**GOSR2 (Golgi SNAP receptor complex member 2) in Homo sapiens (entries 1 to 285 of 570)**

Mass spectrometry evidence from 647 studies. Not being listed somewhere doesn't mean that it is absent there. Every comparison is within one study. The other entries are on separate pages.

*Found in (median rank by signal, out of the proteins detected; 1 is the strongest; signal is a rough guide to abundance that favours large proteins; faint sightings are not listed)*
soleus muscle  rank 690 of 5800 (1 study)
anterior lens capsule  rank 710 of 5500 (1 study)
fibroblasts (Homo sapiens with Human betaherpesvirus 5)  rank 1000 of 6900 (1 study)
iPSC-derived endothelial cells  rank 1100 of 6700 (1 study)
PEO1 cells  rank 1200 of 6300 (1 study)
hESC-derived organoids  rank 1400 of 7200 (1 study)
OV231 cells  rank 1500 of 7200 (1 study)
glioblastoma stem cells  rank 880 of 2500 (1 study)
jejunal enterocytes  rank 1400 of 6200 (1 study)
QH cells  rank 1100 of 3500 (1 study)
OVCAR-3 cells  rank 1700 of 8700 (2 studies, 1300 to 2200)
pericytes (Homo sapiens with Severe acute respiratory syndrome coronavirus 2)  rank 1600 of 6500 (1 study)
articular chondrocytes  rank 1700 of 7200 (1 study)
pheochromocytoma cells  rank 1200 of 3600 (1 study)
HMC3 cells  rank 1800 of 8100 (2 studies, 1300 to 2300)
fibroblasts  rank 1700 of 6800 (5 studies, 1600 to 2900)
iPSC-derived midbrain progenitor cells  rank 1700 of 6700 (1 study)
pericytes (Homo sapiens with Human immunodeficiency virus 1 with Severe acute respiratory syndrome coronavirus 2)  rank 1700 of 6500 (1 study)
bone marrow stromal stem cells  rank 1300 of 3700 (1 study)
induced hepatocytes  rank 1700 of 5900 (1 study)
organotypic epidermis  rank 1800 of 6700 (1 study)
EBC-1 cells  rank 1600 of 5000 (2 studies, 1500 to 1700)
H4 cells  rank 1600 of 5100 (1 study)
MelJuSo cells  rank 1900 of 6700 (1 study)
coronary artery endothelial cells  rank 1600 of 4800 (2 studies, 760 to 2500)
Kasumi-1 cells  rank 1300 of 3000 (1 study)
NCI-H1650 cells  rank 1400 of 3300 (1 study)
A549 cells (Homo sapiens with Human adenovirus C serotype 5)  rank 1800 of 5600 (1 study)
skin organoid epidermis  rank 2000 of 7100 (1 study)
skeletal muscle fibers  rank 1200 of 2400 (2 studies, 1200 to 1300)
adipose-derived stem cells  rank 1400 of 3100 (1 study)
germinal vesicle oocytes  rank 1900 of 6000 (1 study)
bile duct  rank 1700 of 4600 (1 study)
neurons  rank 1900 of 5800 (1 study)
glioblastoma primary cells  rank 1400 of 3200 (1 study)
umbilical vein endothelial cells  rank 1900 of 5900 (3 studies, 1900 to 2200)
duodenum  rank 980 of 1500 (1 study)
PC-3 cells  rank 2100 of 6600 (8 studies, middle half 1700 to 2800)
pericytes  rank 2000 of 6500 (1 study)
SNU-387 cells  rank 2000 of 6300 (2 studies, 1400 to 2700)
hepatic stellate cells  rank 2100 of 6400 (1 study)
jejunal mucosa  rank 2100 of 6400 (1 study)
granulosa cells  rank 1700 of 4000 (2 studies, 1600 to 1700)
SK-MEL-28 cells  rank 2800 of 11000 (1 study)
head and neck squamous cell carcinoma tumor  rank 2500 of 9200 (1 study)
prostate cancer cells  rank 2400 of 8400 (2 studies, 1800 to 3000)
CD4+ CAR-T cells  rank 1900 of 5100 (1 study)
HCC1937 cells  rank 1700 of 4100 (1 study)
BJ fibroblasts  rank 1300 of 2500 (1 study)
subcutaneous adipose tissue  rank 1700 of 3900 (1 study)
iPSC-derived cardiomyocytes  rank 2100 of 6100 (6 studies, 1600 to 3200)
cancer cell lines  rank 2300 of 6900 (2 studies, 1900 to 2600)
endothelial colony forming cells  rank 2500 of 8300 (1 study)
double-positive cells  rank 2100 of 5800 (1 study)
Huh7 cells  rank 2400 of 7500 (8 studies, middle half 1700 to 3300)
BeWo b30 cells  rank 1700 of 4000 (1 study)
cancer-associated fibroblasts  rank 2200 of 6700 (2 studies, 1300 to 3200)
HFF-1 cells (Homo sapiens with Human betaherpesvirus 5)  rank 2000 of 5100 (1 study)
brain microvascular endothelial cells  rank 2000 of 5100 (4 studies, 220 to 2900)
blood outgrowth endothelial cells  rank 2500 of 8300 (1 study)
iPSC-derived midbrain dopaminergic neurons  rank 2300 of 6800 (2 studies, 2200 to 2400)
bone marrow mesenchymal stromal cells  rank 2100 of 5800 (1 study)
SK-OV-3 cells  rank 2000 of 4900 (2 studies, 1400 to 2500)
bone marrow plasma cells  rank 2000 of 4900 (2 studies, 1500 to 2400)
CA1 region of hippocampus  rank 2100 of 5300 (1 study)
MDA-MB-415 cells  rank 1800 of 4000 (1 study)
2-cell embryo  rank 2200 of 6100 (1 study)
1321N1 cells  rank 3000 of 11000 (1 study)
synovial fibroblasts  rank 1800 of 4100 (2 studies, 940 to 2700)
cardiac endothelial cells  rank 2600 of 8400 (1 study)
myotubes  rank 1400 of 2500 (1 study)
heart left ventricle  rank 2400 of 6800 (2 studies, 1800 to 2900)
SK-MEL-147 cells  rank 2600 of 8000 (1 study)
CaOV3 cells  rank 2000 of 5000 (1 study)
OCI-AML2 cells  rank 1500 of 2700 (1 study)
OVSAHO cells  rank 2000 of 5000 (1 study)
HFF-1 cells  rank 2100 of 5400 (3 studies, 1400 to 2400)
LGG275 astrocytoma cells  rank 2100 of 5300 (1 study)
Merkel cell carcinoma xenograft tumor (Homo sapiens with Mus musculus)  rank 3000 of 11000 (1 study)
K029A cells  rank 2400 of 6600 (1 study)
kidney endothelial cells  rank 2700 of 8500 (1 study)
valve interstitial cells  rank 2500 of 7600 (1 study)
OVCAR-8 cells  rank 2400 of 6600 (1 study)
NUGC-4 cells  rank 1400 of 2300 (1 study)
brain organoids (Homo sapiens with Oropouche virus)  rank 2100 of 5200 (1 study)
esophagus  rank 2000 of 4700 (2 studies, 1100 to 2900)
C3A cells  rank 1700 of 3400 (1 study)
hTERT-BJ-5ta fibroblasts  rank 1400 of 2300 (1 study)
right atrial appendage  rank 1900 of 3900 (1 study)
dermal fibroblasts  rank 2300 of 5700 (8 studies, middle half 1600 to 2900)
HepG2 cells  rank 2600 of 7400 (14 studies, middle half 2400 to 3100)
HT-1080 cells  rank 2100 of 5000 (3 studies, 1600 to 3100)
lung endothelial cells  rank 2800 of 8500 (1 study)
dermal microvascular endothelial cells  rank 2500 of 6700 (2 studies, 1800 to 3100)
monocyte-derived macrophages  rank 2300 of 5800 (5 studies, 1300 to 2800)
HFFF-TERT fibroblasts (Homo sapiens with Human betaherpesvirus 5)  rank 2500 of 7000 (2 studies, 2400 to 2600)
AC16 cells  rank 2400 of 6500 (2 studies, 1700 to 3200)
hepatocyte-like cells  rank 1700 of 3300 (1 study)
liver sinusoidal endothelial cells  rank 2500 of 6800 (1 study)
interventricular septum  rank 2200 of 5400 (1 study)
bone marrow mesenchymal stem cells  rank 1600 of 2900 (2 studies, 1000 to 2200)
melanoma  rank 2600 of 7300 (1 study)
SK-N-BE(2) cells  rank 2500 of 6600 (2 studies, 1800 to 3100)
teratoma  rank 1800 of 3400 (1 study)
hepatocytes  rank 2000 of 4500 (5 studies, 1800 to 2200)
RH36 cells  rank 2000 of 4300 (1 study)
coronary artery smooth muscle cells  rank 1900 of 3600 (2 studies, 1500 to 2200)
gingival fibroblasts (Homo sapiens with Human alphaherpesvirus 1)  rank 2200 of 5200 (1 study)
neutrophils  rank 1600 of 2500 (1 study)
OE19 cells  rank 1800 of 3200 (1 study)
brain endothelial cells  rank 2900 of 8500 (1 study)
aortic endothelial cells  rank 2900 of 8600 (1 study)
SH-SY5Y cells  rank 2700 of 7500 (12 studies, middle half 1800 to 2900)
451Lu cells  rank 2000 of 4000 (1 study)
podocytes  rank 1600 of 2400 (1 study)
SU.86.86 cells  rank 2800 of 7900 (1 study)
right atrium  rank 2300 of 5200 (2 studies, 2200 to 2400)
DAOY cells  rank 2700 of 7000 (1 study)
RD cells  rank 2800 of 7700 (2 studies, 2300 to 3300)
bladder cancer cell lines  rank 2200 of 4900 (1 study)
NLF cells  rank 1900 of 3600 (1 study)
A1847 cells  rank 2100 of 4400 (1 study)
left atrium  rank 2400 of 5300 (1 study)
astrocytes (Homo sapiens with Human immunodeficiency virus 1 with Severe acute respiratory syndrome coronavirus 2)  rank 2400 of 5600 (1 study)
entorhinal cortex  rank 2300 of 4800 (1 study)
telencephalic organoids  rank 2500 of 5900 (1 study)
Hep3B2.1-7 cells  rank 2600 of 6600 (1 study)
colon cancer cells  rank 2600 of 6100 (1 study)
diffuse intrinsic pontine glioma cells  rank 2100 of 4100 (1 study)
RCC4 cells  rank 2600 of 6300 (1 study)
HFE145 cells  rank 1600 of 2400 (1 study)
Jurkat cells  rank 2700 of 6500 (9 studies, middle half 2300 to 3900)
MCF7 and T47D cells  rank 2800 of 7400 (1 study)
left ventricle  rank 2300 of 5000 (5 studies, 2100 to 2900)
U251 cells  rank 2700 of 6500 (2 studies, 2000 to 3400)
pancreatic duct-like organoids  rank 2400 of 5200 (2 studies, 1900 to 2900)
breast cell lines  rank 1600 of 2300 (1 study)
glioma stem cells  rank 3100 of 8500 (2 studies, 2500 to 3700)
patient-derived tumoroids  rank 2700 of 6600 (1 study)
cerebral organoids  rank 2800 of 6800 (5 studies, 1800 to 3100)
thoracic aorta  rank 2800 of 6800 (1 study)
trophectoderm stem cells  rank 1800 of 3000 (1 study)
liver endothelial cells  rank 3100 of 8400 (1 study)
BEAS-2B cells  rank 2400 of 5200 (2 studies, 1700 to 3100)
pancreatic ductal adenocarcinoma xenograft (Homo sapiens with Mus musculus)  rank 1800 of 2800 (1 study)
OECM-1 cells  rank 2800 of 6700 (1 study)
BLM cells  rank 3000 of 7700 (1 study)
fibroblasts (Homo sapiens with Murine respirovirus)  rank 2900 of 7300 (1 study)
frontal cortex  rank 2500 of 5500 (2 studies, 1900 to 3200)
HUVEC  rank 2700 of 6500 (5 studies, 690 to 3600)
LNCaP cells  rank 3000 of 7700 (2 studies)
SF188 cells  rank 1800 of 2800 (1 study)
ABC-1 cells  rank 2000 of 3300 (1 study)
OV81.2 cells  rank 2900 of 7200 (1 study)
primary hepatocytes  rank 2500 of 5400 (2 studies, 2100 to 2900)
adrenal gland  rank 2700 of 6300 (1 study)
CD4+ T cells  rank 3000 of 7700 (2 studies, 2100 to 3900)
cholangiocytes  rank 3000 of 7500 (1 study)
colon organoids  rank 3000 of 7500 (1 study)
cultured adipocytes  rank 2700 of 6000 (1 study)
Calu-3 cells  rank 3000 of 7400 (2 studies, 2300 to 3700)
DLD-1 cells  rank 3300 of 9300 (2 studies, 3100 to 3600)
SCC-25 cells  rank 2000 of 3300 (1 study)
fibroblasts (Homo sapiens with human cytomegalovirus)  rank 2800 of 6600 (1 study)
HBEC3-KT cells  rank 2400 of 4600 (1 study)
gastric cancer cell lines  rank 3000 of 7500 (1 study)
proximal tubular epithelial cells  rank 2800 of 6400 (1 study)
LS1034 cells  rank 3100 of 7900 (1 study)
SW480 cells  rank 3200 of 8500 (3 studies, 1200 to 3900)
cardiac fibroblasts  rank 2000 of 3200 (2 studies, 1600 to 2300)
KGN cells  rank 2200 of 4100 (3 studies, 2000 to 2600)
mesangial cells  rank 2900 of 6800 (1 study)
T47D cells  rank 2700 of 5900 (3 studies, 1700 to 4000)
neural progenitor cells  rank 2900 of 6700 (2 studies, 2600 to 3200)
induced pluripotent stem cells  rank 3100 of 7700 (14 studies, middle half 2400 to 4400)
HAP1 cells  rank 3000 of 7400 (6 studies, 2300 to 5700)
skin fibroblasts  rank 2300 of 4400 (7 studies, 1800 to 4900)
NIH:OVCAR-3 cells  rank 2500 of 4900 (1 study)
mesenchymal stem cells  rank 2400 of 4800 (4 studies, 1700 to 2800)
Tig120 fibroblasts  rank 2100 of 3500 (1 study)
prostate cancer organoids  rank 3000 of 7100 (1 study)
iPSC-derived astrocytes  rank 2900 of 6800 (4 studies, 2300 to 3700)
Ramos cells  rank 2900 of 6700 (2 studies, 2400 to 3400)
HEK293T cells  rank 3000 of 7000 (19 studies, middle half 2500 to 3300)
HK-2 cells  rank 2400 of 4600 (2 studies, 1900 to 3000)
astrocytes (Homo sapiens with Severe acute respiratory syndrome coronavirus 2)  rank 2700 of 5600 (1 study)
neuroblastoma cells  rank 2200 of 3800 (1 study)
Huh7 cells (Homo sapiens with SARS coronavirus)  rank 2900 of 6500 (1 study)
NCI-H2030 cells  rank 2900 of 6500 (2 studies, 2400 to 3300)
kidney organoids  rank 2300 of 4200 (1 study)
SET-2 cells  rank 2800 of 5900 (1 study)
D283 Med cells  rank 3500 of 9600 (1 study)
MCF-7 cells  rank 2900 of 6400 (19 studies, middle half 2000 to 3400)
NCI-H1975 cells  rank 3200 of 7900 (1 study)
myoblasts (Homo sapiens with Zika virus)  rank 2100 of 3300 (1 study)
stratum corneum  rank 2100 of 3500 (1 study)
Huh7 cells (Homo sapiens with Severe acute respiratory syndrome coronavirus 2)  rank 2800 of 5900 (2 studies, 1900 to 3700)
SK-N-BE(2)-C cells  rank 2500 of 4700 (1 study)
hepatic progenitor cells  rank 2100 of 3400 (1 study)
U2OS cells  rank 3000 of 6700 (10 studies, middle half 2800 to 3300)
Flp-In T-REx 293 cells  rank 3300 of 8300 (1 study)
placental villi (Homo sapiens with Zika virus)  rank 2100 of 3200 (1 study)
AML blasts  rank 2600 of 5000 (1 study)
T24 cells  rank 3200 of 7700 (2 studies, 3000 to 3400)
WM239A cells  rank 3100 of 7200 (1 study)
lentoid bodies  rank 3400 of 8700 (1 study)
pancreatic neuroendocrine neoplasm  rank 3100 of 7000 (1 study)
UT-7 cells  rank 2800 of 5900 (1 study)
iPSC-derived astrocytes (Homo sapiens with JC polyomavirus)  rank 3200 of 7600 (1 study)
JHOC-5 cells  rank 3100 of 6900 (2 studies, 1600 to 4600)
Huh7 cells (Homo sapiens with MERS coronavirus)  rank 3100 of 6900 (1 study)
HMy2.C1R cells  rank 3300 of 7700 (1 study)
peripheral blood leukocytes  rank 2400 of 4100 (1 study)
NCI-H929 cells  rank 3400 of 8500 (1 study)
pancreas  rank 2900 of 6200 (3 studies, 2700 to 3800)
retinal pigment epithelium  rank 3200 of 7100 (1 study)
TT cells  rank 3400 of 8100 (1 study)
HEK293T cells (Homo sapiens with Severe acute respiratory syndrome coronavirus 2)  rank 2700 of 5200 (1 study)
colorectal tumor  rank 3800 of 10000 (1 study)
dermal lymphatic endothelial cells  rank 2600 of 4600 (1 study)
Caco-2 cells (Homo sapiens with Severe acute respiratory syndrome coronavirus 2)  rank 2700 of 4900 (3 studies, 2600 to 3100)
HCCLM3 cells  rank 2900 of 5800 (1 study)
breast  rank 3200 of 7300 (1 study)
HUVEC-CS cells  rank 2900 of 5900 (1 study)
SK-MEL-239 cells  rank 2600 of 4700 (1 study)
prostate tumor orthograft (Homo sapiens with Mus musculus)  rank 2100 of 3100 (1 study)
HSC-6 cells  rank 2200 of 3200 (1 study)
HMEC-1 cells  rank 2200 of 3300 (1 study)
bone marrow mesenchymal progenitor cells  rank 2200 of 3500 (1 study)
NCI-H660 cells  rank 3700 of 9500 (1 study)
hippocampus  rank 2700 of 5000 (2 studies, 2300 to 3100)
IGROV1 cells  rank 2800 of 5200 (1 study)
ECRF24 cells  rank 2200 of 3300 (1 study)
perirhinal cortex  rank 2700 of 4900 (1 study)
CD8+ CAR-T cells  rank 3100 of 6400 (1 study)
thyroid gland  rank 2500 of 4100 (2 studies, 2400 to 2600)
SKOV3-IP1 cells  rank 3100 of 6300 (1 study)
HSMM-C3 cells  rank 2500 of 4100 (1 study)
MEG-01 cells  rank 3300 of 7300 (2 studies, 2800 to 3900)
skin  rank 2800 of 5200 (1 study)
ovarian tumor  rank 3300 of 7300 (3 studies, 3200 to 4200)
SUM159PT cells  rank 2900 of 5500 (3 studies, 2800 to 4800)
HepAD38 cells  rank 2600 of 4400 (1 study)
astrocytes  rank 2700 of 4800 (2 studies, 2600 to 2800)
stem cell-derived islets  rank 2700 of 4700 (1 study)
blood  rank 2300 of 3400 (1 study)
heart  rank 2600 of 4300 (2 studies, 2200 to 3000)
tonsil  rank 2800 of 5000 (1 study)
HaCaT cells  rank 3600 of 8400 (3 studies, 1400 to 5500)
A-498 cells  rank 3400 of 7400 (1 study)
bronchial epithelial cells (Homo sapiens with Severe acute respiratory syndrome-related coronavirus)  rank 2900 of 5400 (1 study)
EA.hy926 cells  rank 3500 of 7900 (2 studies, 2300 to 4700)
naive pluripotent stem cells  rank 2600 of 4300 (1 study)
T-REx-293 cells  rank 3800 of 8900 (1 study)
Caco-2 cells  rank 2700 of 4500 (3 studies, 2000 to 2800)
H441 cells  rank 3500 of 7600 (3 studies, 1400 to 5000)
myoblasts  rank 2300 of 3400 (1 study)
trophoblast stem cells  rank 2700 of 4400 (1 study)
urinary bladder  rank 2700 of 4600 (1 study)
OE33 cells  rank 2700 of 4600 (2 studies, 2500 to 3000)
SW620 cells  rank 3400 of 7200 (1 study)
colorectal adenoma  rank 3200 of 6300 (2 studies)
colorectal cancer organoids  rank 3200 of 6300 (2 studies, 2500 to 4000)
PANC-1 cells  rank 3500 of 7200 (4 studies, 1800 to 4500)
skeletal muscle  rank 2700 of 4400 (2 studies, 2600 to 2900)
liver  rank 2900 of 4900 (13 studies, middle half 1800 to 3200)
BT-20 cells  rank 3200 of 6000 (2 studies, 1400 to 4900)
A549 cells (Homo sapiens with Influenza B virus)  rank 3000 of 5300 (1 study)
THP-1 macrophages  rank 3100 of 5500 (3 studies, 2100 to 5000)
lung  rank 3100 of 5800 (3 studies, 3000 to 3300)
lung microvascular endothelial cells  rank 2800 of 4600 (1 study)
HEK293A cells  rank 2700 of 4400 (1 study)
U-87 MG cells  rank 3500 of 7400 (3 studies, 1500 to 4900)
craniopharyngioma  rank 2500 of 3600 (1 study)
C-28/I2 cells  rank 2600 of 3800 (1 study)
AML cells  rank 3300 of 6300 (2 studies, 2900 to 3700)
iPS cells  rank 2700 of 4300 (3 studies, 2000 to 4100)
BT40 cells  rank 2800 of 4600 (1 study)
ES-2 cells  rank 2900 of 4800 (1 study)
peripheral blood mononuclear cells  rank 3300 of 6300 (2 studies, 2800 to 3800)
hTERT RPE-1 cells  rank 3700 of 7800 (2 studies, 2900 to 4400)
keratinocytes  rank 2800 of 4600 (2 studies)
HCT116 cells  rank 3500 of 7200 (13 studies, middle half 2900 to 3800)
SK-N-BE(2) cells (Homo sapiens with Human alphaherpesvirus 3)  rank 3100 of 5600 (1 study)
kidney cortex  rank 3300 of 6200 (1 study)